Asparaginyl-Glycine

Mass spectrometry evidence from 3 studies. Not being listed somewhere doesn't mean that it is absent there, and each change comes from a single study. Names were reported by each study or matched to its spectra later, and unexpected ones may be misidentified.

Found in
jejunum lumen (Homo sapiens); 1 study
A549 cells (Homo sapiens); 1 study
A549 cells (Homo sapiens with Rickettsia parkeri); 1 study
feces (Homo sapiens); 1 study